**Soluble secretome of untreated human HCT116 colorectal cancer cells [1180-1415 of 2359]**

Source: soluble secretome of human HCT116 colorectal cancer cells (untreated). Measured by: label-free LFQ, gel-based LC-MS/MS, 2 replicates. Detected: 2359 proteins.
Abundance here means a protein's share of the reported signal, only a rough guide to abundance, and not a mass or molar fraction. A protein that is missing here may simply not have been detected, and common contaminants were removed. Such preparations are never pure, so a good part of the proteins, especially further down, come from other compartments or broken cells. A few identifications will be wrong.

| Gene | Protein | Abundance (ppm) | Detected in | Annotated in |
| --- | --- | --- | --- | --- |
| LAMB2 | Laminin subunit beta-2 | 58 | 2/2 | secreted and extracellular space |
| ADI1 | Acireductone dioxygenase | 58 | 2/2 | cytoplasm and nucleus |
| COPS3 | COP9 signalosome complex subunit 3 | 58 | 2/2 | cytoplasm and nucleus |
| NDRG1 | Protein NDRG1 | 57 | 2/2 | cytoplasm and cytosol |
| ITGA3 | Integrin alpha-3 | 57 | 2/2 | cell membrane and cell projection |
| OSBP | Oxysterol-binding protein 1 | 57 | 2/2 | cytoplasm and cytosol |
| UBR4 | E3 ubiquitin-protein ligase UBR4 | 57 | 2/2 | cytoplasm and cytoskeleton |
| SART3 | Spliceosome associated factor 3, U4/U6 recycling protein | 57 | 2/2 | nucleus and nucleoplasm |
| FAM50A/FAM50B | Protein FAM50A | 57 | 2/2 | nucleus |
| PPIL3 | Peptidyl-prolyl cis-trans isomerase-like 3 | 57 | 2/2 |  |
| LANCL1 | Glutathione S-transferase LANCL1 | 57 | 2/2 | cytoplasm and cell membrane |
| TBCB | Tubulin-folding cofactor B | 56 | 2/2 | cytoplasm and cytoskeleton |
| POFUT1 | GDP-fucose protein O-fucosyltransferase 1 | 56 | 2/2 | endoplasmic reticulum |
| ARMT1 | Damage-control phosphatase ARMT1 | 56 | 2/2 |  |
| KIAA0319L | Dyslexia-associated protein KIAA0319-like protein | 56 | 2/2 | cytoplasmic granule membrane and Golgi |
| PHF5A | PHD finger-like domain-containing protein 5A | 56 | 2/2 | nucleus |
| LAMA3 | Laminin subunit alpha-3 | 56 | 2/2 | secreted and extracellular space |
| EIF4B | Eukaryotic translation initiation factor 4B | 56 | 2/2 |  |
| HSPA4L | Heat shock 70 kDa protein 4L | 55 | 2/2 | cytoplasm and nucleus |
| HAGH | Hydroxyacylglutathione hydrolase, mitochondrial | 55 | 2/2 | mitochondrion and cytoplasm |
| DTYMK | Thymidylate kinase | 55 | 2/2 |  |
| SRSF6 | Serine/arginine-rich splicing factor 6 | 55 | 2/2 | nucleus |
| DDX23 | Probable ATP-dependent RNA helicase DDX23 | 55 | 2/2 | nucleus and chromosome |
| PPME1 | Protein phosphatase methylesterase 1 | 55 | 2/2 |  |
| EXTL2 | Exostosin-like 2 | 55 | 2/2 | endoplasmic reticulum and secreted |
| CDA | Cytidine deaminase | 54 | 2/2 |  |
| NIP7 | 60S ribosome subunit biogenesis protein NIP7 homolog | 54 | 2/2 | nucleus and nucleolus |
| NEDD8 | Ubiquitin-like protein NEDD8 | 54 | 2/2 | nucleus |
| RTN4R | Reticulon-4 receptor | 54 | 2/2 | cell membrane and membrane raft |
| PSMD9 | 26S proteasome non-ATPase regulatory subunit 9 | 54 | 2/2 |  |
| LCP1 | Plastin-2 | 53 | 2/2 | cytoplasm and cytoskeleton |
| PIN4 | Peptidyl-prolyl cis-trans isomerase NIMA-interacting 4 | 53 | 2/2 | nucleus and nucleolus |
| MKI67 | Proliferation marker protein Ki-67 | 53 | 2/2 | chromosome and nucleus |
| SEC22B | Vesicle-trafficking protein SEC22b | 53 | 2/2 | endoplasmic reticulum and Golgi |
| UBE2Z | Ubiquitin-conjugating enzyme E2 Z | 53 | 2/2 | cytoplasm and nucleus |
| GNB1 | Guanine nucleotide-binding protein G(I)/G(S)/G(T) subunit beta-1 | 53 | 2/2 |  |
| PRPF4 | U4/U6 small nuclear ribonucleoprotein Prp4 | 53 | 2/2 | nucleus |
| U2AF1/U2AF1L4 | Splicing factor U2AF 35 kDa subunit | 53 | 2/2 | nucleus |
| DUSP3 | Dual specificity protein phosphatase 3 | 53 | 2/2 | nucleus and cytoplasm |
| TRIP10 | Cdc42-interacting protein 4 | 53 | 2/2 | cytoplasm and cytoskeleton |
| RPL13 | Large ribosomal subunit protein eL13 | 52 | 2/2 | cytoplasm |
| SMARCC2 | SWI/SNF complex subunit SMARCC2 | 52 | 2/2 | nucleus |
| B4GALT1 | Beta-1,4-galactosyltransferase 1 | 52 | 2/2 | Golgi and cell membrane |
| ARPC1A | Actin-related protein 2/3 complex subunit 1A | 52 | 2/2 | cytoplasm and cytoskeleton |
| SHMT1 | Serine hydroxymethyltransferase, cytosolic | 51 | 2/2 | cytoplasm |
| S100A16 | Protein S100-A16 | 51 | 2/2 | nucleus and nucleolus |
| POLR2E | DNA-directed RNA polymerases I, II, and III subunit RPABC1 | 51 | 2/2 | nucleus and nucleolus |
| SAFB2 | Scaffold attachment factor B2 | 51 | 2/2 | cytoplasm and nucleus |
| RAP1GDS1 | Rap1 GTPase-GDP dissociation stimulator 1 | 51 | 2/2 | cytoplasm and cytosol |
| MOV10 | Helicase MOV-10 | 51 | 2/2 | cytoplasm and p-body |
| RTN4 | Reticulon-4 | 51 | 2/2 | endoplasmic reticulum and cell membrane |
| CLN5 | Bis(monoacylglycero)phosphate synthase CLN5 | 51 | 2/2 | lysosome and membrane |
| EXOSC4 | Exosome complex component RRP41 | 51 | 2/2 | cytoplasm and nucleus |
| NAA10/NAA11 | N-alpha-acetyltransferase 10 | 51 | 2/2 | cytoplasm and nucleus |
| SBDS | Ribosome maturation protein SBDS | 51 | 2/2 | cytoplasm and nucleus |
| RPL9 | Large ribosomal subunit protein uL6 | 51 | 2/2 | cytoplasm |
| CDC73 | Parafibromin | 50 | 2/2 | nucleus |
| RBM12 | RNA-binding protein 12 | 50 | 2/2 | nucleus |
| HGS | Hepatocyte growth factor-regulated tyrosine kinase substrate | 50 | 2/2 | cytoplasm and early endosome membrane |
| RAB8A | Ras-related protein Rab-8A | 50 | 2/2 | cell membrane and Golgi |
| PFDN6 | Prefoldin subunit 6 | 50 | 2/2 |  |
| SF1 | Splicing factor 1 | 50 | 2/2 | nucleus |
| TMOD3/TMOD1 | Tropomodulin-3 | 50 | 2/2 | cytoplasm and cytoskeleton |
| SEPTIN10 | Septin-10 | 50 | 2/2 | cytoplasm and cytoskeleton |
| TRAPPC3 | Trafficking protein particle complex subunit 3 | 49 | 2/2 | Golgi and endoplasmic reticulum |
| LAMTOR3 | Ragulator complex protein LAMTOR3 | 49 | 2/2 | late endosome membrane |
| RPS6 | Small ribosomal subunit protein eS6 | 49 | 2/2 | cytoplasm and nucleus |
| SHPK | Sedoheptulokinase | 49 | 2/2 | cytoplasm |
| PHGDH | D-3-phosphoglycerate dehydrogenase | 49 | 2/2 |  |
| KPNA4 | Importin subunit alpha-3 | 49 | 2/2 | cytoplasm and nucleus |
| PSMG2 | Proteasome assembly chaperone 2 | 49 | 2/2 | nucleus |
| EHD4 | EH domain-containing protein 4 | 49 | 2/2 | early endosome membrane and recycling endosome membrane |
| KRAS | GTPase KRas | 49 | 2/2 | cell membrane and endomembrane system |
| CSNK2A1/CSNK2A3 | Casein kinase II subunit alpha | 49 | 2/2 | nucleus |
| PPP1R7 | Protein phosphatase 1 regulatory subunit 7 | 48 | 2/2 | nucleus |
| OGFOD1 | Prolyl 3-hydroxylase OGFOD1 | 48 | 2/2 | cytoplasm and nucleus |
| SEZ6L2 | Seizure 6-like protein 2 | 48 | 2/2 | cell membrane and endoplasmic reticulum |
| PDLIM7 | PDZ and LIM domain protein 7 | 48 | 2/2 | cytoplasm and cytoskeleton |
| CBFB | Core-binding factor subunit beta | 48 | 2/2 | nucleus |
| YTHDF2 | YTH domain-containing family protein 2 | 48 | 2/2 | cytoplasm and cytosol |
| THYN1 | Thymocyte nuclear protein 1 | 48 | 2/2 | nucleus |
| DNM2 | Dynamin-2 | 48 | 2/2 | cytoplasm and cytoskeleton |
| SAFB | Scaffold attachment factor B1 | 48 | 2/2 | nucleus |
| DDX46 | Probable ATP-dependent RNA helicase DDX46 | 48 | 2/2 | nucleus and cajal body |
| DPP9 | Dipeptidyl peptidase 9 | 48 | 2/2 | cytoplasm and cytosol |
| CDK2/CDK3/CDK15 | Cyclin-dependent kinase 2 | 48 | 2/2 | cytoplasm and cytoskeleton |
| SMC1A | Structural maintenance of chromosomes protein 1A | 48 | 2/2 | nucleus and chromosome |
| GALM | Galactose mutarotase | 48 | 2/2 | cytoplasm |
| CLIP1 | CAP-Gly domain-containing linker protein 1 | 48 | 2/2 | cytoplasm and cytoskeleton |
| ESYT1 | Extended synaptotagmin-1 | 48 | 2/2 | endoplasmic reticulum and cell membrane |
| TBL1XR1/TBL1X/TBL1Y | F-box-like/WD repeat-containing protein TBL1XR1 | 47 | 2/2 | nucleus |
| EIF3J | Eukaryotic translation initiation factor 3 subunit J | 47 | 2/2 | cytoplasm |
| ENOPH1 | Enolase-phosphatase E1 | 47 | 2/2 | cytoplasm and nucleus |
| NUDT2 | Bis(5'-nucleosyl)-tetraphosphatase [asymmetrical] | 47 | 2/2 |  |
| RTRAF | RNA transcription, translation and transport factor protein | 47 | 2/2 | nucleus and cytoplasm |
| ROCK2 | Rho-associated protein kinase 2 | 47 | 2/2 | cytoplasm and cell membrane |
| SRSF9 | Serine/arginine-rich splicing factor 9 | 47 | 2/2 | nucleus |
| IPO9 | Importin-9 | 47 | 2/2 | cytoplasm and nucleus |
| XYLT2 | Xylosyltransferase 2 | 47 | 2/2 | Golgi and secreted |
| LTBP4 | Latent-transforming growth factor beta-binding protein 4 | 47 | 2/2 | secreted and extracellular space |
| GPC4/GPC6 | Glypican-4 | 47 | 2/2 | cell membrane and secreted |
| EEF1E1 | Eukaryotic translation elongation factor 1 epsilon-1 | 47 | 2/2 | cytoplasm and cytosol |
| UBE2O | (E3-independent) E2 ubiquitin-conjugating enzyme | 46 | 2/2 | cytoplasm and nucleus |
| RPS2 | Small ribosomal subunit protein uS5 | 46 | 2/2 | cytoplasm and nucleus |
| MCM7 | DNA replication licensing factor MCM7 | 46 | 2/2 | nucleus and chromosome |
| PRSS22 | Brain-specific serine protease 4 | 46 | 2/2 | secreted |
| PLOD2 | Procollagen-lysine,2-oxoglutarate 5-dioxygenase 2 | 46 | 2/2 | rough endoplasmic reticulum membrane |
| IFNL1 | Interferon lambda-1 | 46 | 1/2 | secreted |
| UFD1 | Ubiquitin recognition factor in ER-associated degradation protein 1 | 46 | 2/2 | nucleus and cytoplasm |
| CNN3 | Calponin-3 | 46 | 2/2 |  |
| EIF4G2 | Eukaryotic translation initiation factor 4 gamma 2 | 46 | 2/2 |  |
| WDR82 | WD repeat-containing protein 82 | 46 | 2/2 | nucleus and chromosome |
| ERAP1 | Endoplasmic reticulum aminopeptidase 1 | 46 | 2/2 | endoplasmic reticulum |
| STXBP2 | Syntaxin-binding protein 2 | 46 | 2/2 |  |
| CCAR2 | Cell cycle and apoptosis regulator protein 2 | 45 | 2/2 | nucleus and cytoplasm |
| ATXN10 | Ataxin-10 | 45 | 2/2 | cytoplasm and perinuclear region |
| ASF1A | Histone chaperone ASF1A | 45 | 2/2 | nucleus and chromosome |
| NCKAP1/NCKAP1L | Nck-associated protein 1 | 45 | 2/2 | cell membrane and cell projection |
| PSMD8 | 26S proteasome non-ATPase regulatory subunit 8 | 45 | 2/2 |  |
| DRG1 | Developmentally-regulated GTP-binding protein 1 | 45 | 2/2 | nucleus and cytoplasm |
| PSMB9 | Proteasome subunit beta type-9 | 45 | 2/2 | cytoplasm and nucleus |
| PCDHAC2 | Protocadherin alpha-C2 | 45 | 2/2 | cell membrane |
| KIF23 | Kinesin-like protein KIF23 | 45 | 2/2 | nucleus and cytoplasm |
| NUP37 | Nucleoporin Nup37 | 45 | 2/2 | chromosome and centromere |
| AP3B1 | AP-3 complex subunit beta-1 | 45 | 2/2 | cytoplasmic vesicle and clathrin-coated vesicle membrane |
| OGA | Protein O-GlcNAcase | 45 | 2/2 | nucleus and cytoplasm |
| EPB41L2 | Band 4.1-like protein 2 | 44 | 2/2 | cytoplasm and cytoskeleton |
| LRRFIP1 | Leucine-rich repeat flightless-interacting protein 1 | 44 | 2/2 | nucleus and cytoplasm |
| MPST | 3-mercaptopyruvate sulfurtransferase | 44 | 2/2 | cytoplasm and mitochondrion |
| CPVL | Probable serine carboxypeptidase CPVL | 44 | 2/2 |  |
| CD151 | CD151 antigen | 44 | 2/2 | cell membrane |
| XPO5 | Exportin-5 | 44 | 2/2 | nucleus and cytoplasm |
| COPZ1 | Coatomer subunit zeta-1 | 43 | 2/2 | cytoplasm and Golgi |
| NXN | Nucleoredoxin | 43 | 2/2 | cytoplasm and cytosol |
| RAB10/RAB15 | Ras-related protein Rab-10 | 43 | 2/2 | cytoplasmic vesicle membrane and Golgi |
| NUCB2 | Nucleobindin-2 | 43 | 2/2 | Golgi and membrane |
| KPNA3 | Importin subunit alpha-4 | 43 | 2/2 | cytoplasm and nucleus |
| GALNT7 | N-acetylgalactosaminyltransferase 7 | 43 | 2/2 | Golgi |
| RPL27A | Large ribosomal subunit protein uL15 | 43 | 2/2 | cytoplasm |
| YBX3 | Y-box-binding protein 3 | 43 | 2/2 | cytoplasm and nucleus |
| DNAJC9 | DnaJ homolog subfamily C member 9 | 43 | 2/2 | nucleus and cytoplasm |
| MANBA | Beta-mannosidase | 43 | 2/2 | lysosome |
| PLCB3 | 1-phosphatidylinositol 4,5-bisphosphate phosphodiesterase beta-3 | 43 | 2/2 | cytoplasm and membrane |
| AP1M2 | AP-1 complex subunit mu-2 | 43 | 2/2 | Golgi and cytoplasmic vesicle |
| PSMG3 | Proteasome assembly chaperone 3 | 43 | 2/2 |  |
| RAE1 | mRNA export factor RAE1 | 43 | 2/2 | cytoplasm and nucleus |
| SRC | Proto-oncogene tyrosine-protein kinase Src | 43 | 1/2 | cell membrane and mitochondrion |
| HDAC2 | Histone deacetylase 2 | 42 | 2/2 | nucleus and cytoplasm |
| NECTIN1 | Nectin-1 | 42 | 2/2 | cell membrane and cell junction |
| ADA | Adenosine deaminase | 42 | 2/2 | cell membrane and cell junction |
| RBX1 | E3 ubiquitin-protein ligase RBX1 | 42 | 2/2 | cytoplasm and nucleus |
| AP2S1 | AP-2 complex subunit sigma | 42 | 2/2 | cell membrane and membrane |
| UBAP2L | Ubiquitin-associated protein 2-like | 42 | 2/2 | nucleus and chromosome |
| PPP6C | Serine/threonine-protein phosphatase 6 catalytic subunit | 42 | 2/2 | mitochondrion and cytoplasm |
| ANXA3 | Annexin A3 | 42 | 2/2 |  |
| TOR1B | Torsin-1B | 42 | 2/2 | endoplasmic reticulum and nucleus |
| CHST14 | Carbohydrate sulfotransferase 14 | 42 | 2/2 | Golgi |
| TIGAR | Fructose-2,6-bisphosphatase TIGAR | 42 | 2/2 | cytoplasm and nucleus |
| STAM | Signal transducing adapter molecule 1 | 42 | 2/2 | cytoplasm and early endosome membrane |
| EREG | Proepiregulin | 41 | 1/2 | secreted and extracellular space |
| GATD3 | Glutamine amidotransferase-like class 1 domain-containing protein 3, mitochondrial | 41 | 2/2 | mitochondrion |
| ZC3HAV1/PARP12 | Zinc finger CCCH-type antiviral protein 1 | 41 | 2/2 | cytoplasm and nucleus |
| RSU1 | Ras suppressor protein 1 | 41 | 2/2 |  |
| CSDE1 | Cold shock domain-containing protein E1 | 41 | 2/2 | cytoplasm and stress granule |
| SRSF10/SRSF12 | Serine/arginine-rich splicing factor 10 | 41 | 2/2 | nucleus and cytoplasm |
| HNRNPH3 | Heterogeneous nuclear ribonucleoprotein H3 | 41 | 2/2 | nucleus |
| SRRT | Serrate RNA effector molecule homolog | 41 | 2/2 | nucleus and nucleoplasm |
| BZW1 | eIF5-mimic protein 2 | 41 | 2/2 |  |
| DDX3X/DDX3Y/DDX4 | ATP-dependent RNA helicase DDX3X | 41 | 2/2 | cell membrane and nucleus |
| RPL35A | Large ribosomal subunit protein eL33 | 40 | 2/2 | cytoplasm |
| UBE2S | Ubiquitin-conjugating enzyme E2 S | 40 | 1/2 |  |
| SEPTIN8 | Septin-8 | 40 | 2/2 | cytoplasm and cytoskeleton |
| ARPC5L | Actin-related protein 2/3 complex subunit 5-like protein | 40 | 2/2 | cytoplasm and cytoskeleton |
| EXOSC5 | Exosome complex component RRP46 | 40 | 2/2 | nucleus and nucleolus |
| USP9X | Ubiquitin carboxyl-terminal hydrolase 9X | 40 | 2/2 | cytoplasm and cytosol |
| UTP25 | U3 small nucleolar RNA-associated protein 25 homolog | 40 | 2/2 | nucleus and nucleolus |
| MAP2K1 | Dual specificity mitogen-activated protein kinase kinase 1 | 40 | 2/2 | cytoplasm and cytoskeleton |
| NOP2 | 28S rRNA (cytosine(4447)-C(5))-methyltransferase | 40 | 2/2 | nucleus and nucleolus |
| AIMP2 | Aminoacyl tRNA synthase complex-interacting multifunctional protein 2 | 40 | 2/2 | cytoplasm and cytosol |
| ALDH16A1 | Aldehyde dehydrogenase family 16 member A1 | 39 | 2/2 |  |
| GALE | UDP-glucose 4-epimerase | 39 | 2/2 |  |
| ADAR | Double-stranded RNA-specific adenosine deaminase | 39 | 1/2 | cytoplasm and nucleus |
| SPR | Sepiapterin reductase | 39 | 2/2 | cytoplasm |
| DDAH2 | Putative hydrolase DDAH2 | 39 | 2/2 | cytoplasm and mitochondrion |
| IPO4 | Importin-4 | 39 | 2/2 | cytoplasm and nucleus |
| COMT | Catechol O-methyltransferase | 39 | 2/2 | cytoplasm and cell membrane |
| NYNRIN | Protein NYNRIN | 39 | 1/2 | membrane |
| DCUN1D1 | DCN1-like protein 1 | 39 | 2/2 | nucleus and cytoplasm |
| PRSS8 | Prostasin | 39 | 2/2 | cell membrane and secreted |
| USP10 | Ubiquitin carboxyl-terminal hydrolase 10 | 39 | 2/2 | cytoplasm and nucleus |
| POLR2G | DNA-directed RNA polymerase II subunit RPB7 | 39 | 2/2 | nucleus |
| NAGLU | Alpha-N-acetylglucosaminidase | 39 | 2/2 | lysosome |
| CXCL16 | C-X-C motif chemokine 16 | 39 | 2/2 | cell membrane and secreted |
| TJP1 | Tight junction protein 1 | 38 | 2/2 | cell membrane and cell junction |
| CIAO1 | Probable cytosolic iron-sulfur protein assembly protein CIAO1 | 38 | 2/2 | cytoplasm |
| CPSF1 | Cleavage and polyadenylation specificity factor subunit 1 | 38 | 2/2 | nucleus and nucleoplasm |
| PRPSAP2 | Phosphoribosyl pyrophosphate synthase-associated protein 2 | 38 | 2/2 |  |
| GALNT6 | Polypeptide N-acetylgalactosaminyltransferase 6 | 38 | 2/2 | Golgi |
| POLE3 | DNA polymerase epsilon subunit 3 | 38 | 2/2 | nucleus |
| NOMO1 | BOS complex subunit NOMO1 | 38 | 2/2 | endoplasmic reticulum |
| CCDC124 | Coiled-coil domain-containing protein 124 | 38 | 2/2 | cytoplasm and cytoskeleton |
| KLC1 | Kinesin light chain 1 | 38 | 2/2 | cell projection and growth cone |
| RAP2B | Ras-related protein Rap-2b | 38 | 1/2 | recycling endosome membrane |
| ECI1 | Enoyl-CoA delta isomerase 1, mitochondrial | 37 | 2/2 | mitochondrion |
| VAPB | Vesicle-associated membrane protein-associated protein B/C | 37 | 2/2 | endoplasmic reticulum |
| LRBA | Lipopolysaccharide-responsive and beige-like anchor protein | 37 | 2/2 | cell membrane and endoplasmic reticulum |
| RPL10/RPL10L | Large ribosomal subunit protein uL16 | 37 | 2/2 | cytoplasm |
| SGSH | N-sulphoglucosamine sulphohydrolase | 37 | 2/2 | lysosome |
| CBX5 | Chromobox protein homolog 5 | 37 | 2/2 | nucleus and chromosome |
| HS6ST2 | Heparan-sulfate 6-O-sulfotransferase 2 | 37 | 2/2 | membrane |
| CSNK2B | Casein kinase II subunit beta | 37 | 2/2 | nucleus |
| TAF15 | TATA-binding protein-associated factor 2N | 37 | 2/2 | nucleus and cytoplasm |
| RPL28 | Large ribosomal subunit protein eL28 | 37 | 2/2 | cytoplasm |
| ATP6V1G1/ATP6V1G2 | V-type proton ATPase subunit G 1 | 37 | 2/2 | apical cell membrane |
| PMM2 | Phosphomannomutase 2 | 36 | 2/2 | cytoplasm |
| ACSS2 | Acetyl-coenzyme A synthetase, cytoplasmic | 36 | 2/2 | cytoplasm and cytosol |
| SMARCA5 | SWI/SNF-related matrix-associated actin-dependent regulator of chromatin subfamily A member 5 | 36 | 2/2 | nucleus and chromosome |
| STK24 | Serine/threonine-protein kinase 24 | 36 | 2/2 | cytoplasm and nucleus |
| CANX/CLGN | Calnexin | 36 | 2/2 | endoplasmic reticulum and mitochondrion |
| GLRX | Glutaredoxin-1 | 36 | 2/2 | cytoplasm |
| AP2A2 | AP-2 complex subunit alpha-2 | 36 | 2/2 | cell membrane and membrane |
| TK1 | Thymidine kinase, cytosolic | 36 | 2/2 | cytoplasm |
| PCDH1 | Protocadherin-1 | 36 | 2/2 | cell junction and cell membrane |
| LSM4 | U6 snRNA-associated Sm-like protein LSm4 | 36 | 2/2 | nucleus |
| VAMP7 | Vesicle-associated membrane protein 7 | 36 | 2/2 | cytoplasmic vesicle and secretory vesicle membrane |
| SNRNP40 | U5 small nuclear ribonucleoprotein 40 kDa protein | 36 | 2/2 | nucleus |
| SEC13 | Protein SEC13 homolog | 35 | 2/2 | cytoplasmic vesicle and copii-coated vesicle membrane |
| SEMA6B | Semaphorin-6B | 35 | 2/2 | cell membrane |
| HDLBP | Vigilin | 35 | 2/2 | cytoplasm and nucleus |
| RPL24 | Large ribosomal subunit protein eL24 | 35 | 2/2 | cytoplasm |
| CXCL10 | C-X-C motif chemokine 10 | 35 | 2/2 | secreted |
| SEMA4D | Semaphorin-4D | 35 | 2/2 | cell membrane |
| FARSA | Phenylalanine--tRNA ligase alpha subunit | 35 | 2/2 | cytoplasm |
| ARIH1 | E3 ubiquitin-protein ligase ARIH1 | 35 | 2/2 | cytoplasm and nucleus |
| DHX16 | Pre-mRNA-splicing factor ATP-dependent RNA helicase DHX16 | 35 | 1/2 | nucleus and nucleoplasm |
| PAK2 | Serine/threonine-protein kinase PAK 2 | 35 | 2/2 | cytoplasm and nucleus |